Small molecules in kidney of male C57BL/6N mice fed a low-fat control diet

Male C57BL/6N mice aged 6–7 weeks were fed a low-fat control chow (10% of calories from fat) for 150 days. They were then euthanized and their kidneys flash frozen. Tissue extracts were chemically derivatized and profiled by gas chromatography time-of-flight mass spectrometry, which mainly covers amino acids, organic acids, sugars, fatty acids and sterols.

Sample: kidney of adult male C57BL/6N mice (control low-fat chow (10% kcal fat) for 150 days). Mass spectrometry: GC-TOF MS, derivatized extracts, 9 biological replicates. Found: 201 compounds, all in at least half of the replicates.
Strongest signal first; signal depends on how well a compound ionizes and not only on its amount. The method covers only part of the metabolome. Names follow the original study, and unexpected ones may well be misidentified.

Rank	Metabolite
1	Alanine
2	Glycine
3	Cholesterol
4	Urea
5	Lactic acid
6	Pyroglutamic acid
7	Leucine
8	Stearic acid
9	Glutamic acid
10	Phosphate
11	Taurine
12	Valine
13	Glucose
14	Proline
15	Aspartic acid
16	Ethanolamine
17	Serine
18	Inosine
19	Hypoxanthine
20	Isoleucine
21	Cysteine
22	Tyrosine
23	Threonine
24	Palmitic acid
25	Hexuronic acid
26	Ribose
27	Nicotinamide
28	Phenylalanine
29	Uracil
30	Methionine
31	Glycerol
32	Ribitol
33	Creatinine
34	Uridine
35	Tryptophan
36	Arachidonic acid
37	Xanthine
38	Lysine
39	Mannose
40	Cystine
41	Pyrophosphate
42	Pelargonic acid
43	Asparagine
44	Myristic acid
45	Aminomalonic acid
46	2-Hydroxybutyric acid
47	3-Phosphoglyceric acid
48	Palmitoleic acid
49	Citric acid
50	Lyxitol
51	Glycerol 3-phosphate
52	Sorbitol
53	Pyruvic acid
54	Dehydroascorbic acid
55	Histidine
56	Hexitol
57	Hydroxycarbamate
58	Lauric acid
59	Oleic acid
60	Phosphoenolpyruvic acid
61	2-Deoxytetronic acid
62	Benzoic acid
63	Malic acid
64	Glyceric acid
65	Xylitol
66	1,5-Anhydroglucitol
67	Cholestanol
68	Phosphoethanolamine
69	Phenaceturic acid
70	Fumaric acid
71	Phenylethylamine
72	MG 16:0
73	Ala-Ala
74	N-Methylalanine
75	Ornithine
76	MG 18:1
77	UDP-glucuronic acid
78	Heptadecanoic acid
79	Arachidic acid
80	beta-Alanine
81	Glutamine
82	Linoleic acid
83	Linolenic acid
84	GABA
85	Glycerol 2-phosphate
86	N-Acetylhexosamine
87	Uric acid
88	Isothreonic acid
89	Guanosine
90	Xylulose
91	Fucose
92	Galactinol
93	3-Hydroxybutyric acid
94	MG 18:0
95	2-Hydroxyvaleric acid
96	Xylose
97	AMP
98	alpha-Tocopherol
99	6-Phosphogluconic acid
100	Fructose
101	1,3-Propanediol
102	Adenine
103	Docosahexaenoic acid
104	Erythritol
105	3,6-Anhydrogalactose
106	Octanol
107	Adenosine
108	Threonic acid
109	Pseudouridine
110	Citrulline
111	Putrescine
112	2-Hydroxyglutaric acid
113	N-Acetylmannosamine
114	Behenic acid
115	Cysteinylglycine
116	Hexadecylglycerol
117	CMP
118	Glycolic acid
119	Shikimic acid
120	Methionine sulfoxide
121	Inositol 4-phosphate
122	Hexonic acid
123	Glucose 1-phosphate
124	Nonadecanoic acid
125	4-Aminobutyric acid
126	Glucose 6-phosphate
127	Maltose
128	Fructose 1-phosphate
129	3-Aminoglutaric acid
130	Ribose 5-phosphate
131	Succinic semialdehyde
132	Fructose 6-phosphate
133	Citramalic acid
134	Nicotinic acid
135	Pantothenic acid
136	Capric acid
137	Ribonic acid
138	5'-Methylthioadenosine
139	Parabanic acid
140	Ascorbic acid
141	Ethanol phosphate
142	Xanthosine
143	Xylonolactone
144	Guanidoacetic acid
145	Adipic acid
146	Oxalic acid
147	IMP
148	Xylonic acid
149	trans-4-Hydroxyproline
150	Glycerol bisphosphate
151	Glucoheptulose
152	UDP-N-acetylglucosamine
153	Gluconic acid
154	Aconitic acid
155	Pipecolic acid
156	2,3-Dihydroxybutanoic acid
157	Sulfuric acid
158	5-Methoxytryptamine
159	Pentono-1,4-lactone
160	Succinic acid
161	Thymidine
162	Erythrono-1,4-lactone
163	Galactonic acid
164	Digalacturonic acid
165	Glycerol 3-galactoside
166	Octadecanol
167	4-Hydroxybutyric acid
168	Squalene
169	Dodecanol
170	p-Tolyl glucuronide
171	Enolpyruvate
172	4-Hydroxyhippuric acid
173	2,5-Dihydroxypyrazine
174	Spermidine
175	Ribulose 5-phosphate
176	Tartaric acid
177	Lactose
178	gamma-Tocopherol
179	Isocitric acid
180	Maltotriose
181	Indole-3-lactic acid
182	Orotic acid
183	Maleic acid
184	Threitol
185	Cellobiose
186	Levoglucosan
187	Hexose 6-phosphate
188	Gondoic acid
189	Isomaltose
190	Sucrose
191	Glutathione
192	Glutaric acid
193	Lactitol
194	N-Acetylglutamic acid
195	5-Hydroxyindoleacetic acid
196	1-Kestose
197	Raffinose
198	Indole-3-acetic acid
199	Galactose 6-phosphate
200	Melezitose
201	Melibiose

Alanine and glycine lead the list, with urea and lactate also near the top, which fits the kidney's role in nitrogen excretion. The method reports free, derivatizable metabolites, so complex lipids and larger cofactors are poorly represented.